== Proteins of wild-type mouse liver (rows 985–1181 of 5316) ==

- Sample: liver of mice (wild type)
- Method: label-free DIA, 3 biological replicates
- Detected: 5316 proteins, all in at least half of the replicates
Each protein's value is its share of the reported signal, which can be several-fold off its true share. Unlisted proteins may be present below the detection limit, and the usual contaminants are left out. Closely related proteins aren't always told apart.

gene	share (%)
Pmm2	0.018
Clpp	0.018
Lgmn	0.018
Stt3a	0.018
Pitrm1	0.018
H2-D1	0.018
Hdgfl2	0.018
Rpl21	0.018
Rab8a	0.018
Fkbp2	0.018
Cldn3	0.018
Inpp1	0.018
Rbm39	0.018
Paics	0.018
Eprs1	0.018
Eif5	0.018
Ufd1	0.018
Pgrmc1	0.018
Dglucy	0.018
Cndp2	0.018
Mocs1	0.018
Slc25a22	0.018
Rab6a	0.018
Psmb5	0.018
Bbox1	0.018
Tmed9	0.018
Rmdn2	0.018
Fggy	0.018
Pafah2	0.018
Ctnna1	0.018
Timm9	0.018
Clic4	0.018
Myo18a	0.018
Ppid	0.018
G6pc1	0.018
Anp32b	0.018
Opa1	0.018
Cfh	0.018
Fdxr	0.018
Glod4	0.017
Tiprl	0.017
Eif3i	0.017
Pls3	0.017
Ywhab	0.017
L2hgdh	0.017
Urod	0.017
Sec63	0.017
Tmem30a	0.017
Slc16a1	0.017
Cyp8b1	0.017
Chp1	0.017
Ap2a2	0.017
Ddx6	0.017
Naprt	0.017
Eif3g	0.017
Hprt1	0.017
Rbmx	0.017
Dnm1l	0.017
Ndufa4	0.017
Gmps	0.017
Cops4	0.017
Cyp4f14	0.017
Oxsm	0.017
Atp6v1a	0.017
Sacm1l	0.017
Rbm15	0.017
Nono	0.017
Anxa2	0.017
Srsf1	0.017
Copb2	0.017
Tpmt	0.017
Gnai2	0.017
Fahd1	0.017
Slc35d1	0.017
Hspg2	0.017
Mtatp8	0.017
Pex14	0.017
Fdx1	0.017
Lasp1	0.017
Alcam	0.017
Arpc1b	0.017
Mia3	0.017
G3bp1	0.017
Apoh	0.017
Ube2n	0.017
QNG1	0.016
Ndufs7	0.016
Phpt1	0.016
Ddrgk1	0.016
Eif4a3	0.016
Sdr39u1	0.016
Prpsap1	0.016
Hspa1b/Hspa1a	0.016
Cbr4	0.016
Etf1	0.016
Txnl1	0.016
Atp11c	0.016
Snrpe	0.016
Ehd1	0.016
Acacb	0.016
Msmo1	0.016
Mlycd	0.016
Creg1	0.016
Psmd7	0.016
Fkbp11	0.016
Ahsa1	0.016
Eif2s2	0.016
Arf6	0.016
Mesd	0.016
Tmem33	0.016
Park7	0.016
Atad3a	0.016
Sars1	0.016
Khsrp	0.016
Ubxn1	0.016
Glrx	0.016
Hnrnph1	0.016
Timm17b	0.016
Q9CYS6	0.016
Nucb1	0.016
Ddx1	0.016
Nudt12	0.016
Myo1c	0.016
Iars1	0.016
Lman1	0.016
Emc2	0.016
Glrx3	0.016
Fkbp3	0.016
Capn2	0.016
Pdcd6ip	0.016
Hnrnpul2	0.016
Eif2s3x	0.016
Tnpo1	0.016
Ddc	0.016
Gphn	0.016
Plg	0.016
Timm8a1	0.016
Pon2	0.015
Maoa	0.015
Acsf3	0.015
Creld2	0.015
H2-K1	0.015
Cyp4v2	0.015
Crot	0.015
Gpx3	0.015
Ptcd3	0.015
Txndc5	0.015
Q5EBG8	0.015
Npepl1	0.015
Pxmp4	0.015
Dnajc11	0.015
C8g	0.015
Umps	0.015
Cpne3	0.015
Txnrd2	0.015
Psmb2	0.015
Sf1	0.015
Sephs2	0.015
Myg1	0.015
Parl	0.015
Ddi2	0.015
Ubxn7	0.015
Atg7	0.015
FAM120A	0.015
Macroh2a1	0.015
Tmed4	0.015
Naga	0.015
Csde1	0.015
Fis1	0.015
Clybl	0.015
H1-5	0.015
Myo6	0.015
Gstm4	0.015
Mrc1	0.015
Psmd1	0.015
Sec24a	0.015
Dnaja1	0.015
Atp13a1	0.015
Caprin1	0.015
Ptges3	0.015
Ddx3x	0.015
Mtx1	0.015
Srp68	0.015
Qars1	0.015
Aldoc	0.015
Eef1e1	0.015
Ugt3a2	0.015
Mtatp6	0.015
Pfkm	0.015
Eif6	0.015
Ssr4	0.015
Nudt5	0.015
Nudc	0.015
Eif2a	0.015
Tmed5	0.015
Gss	0.015
Timm8b	0.015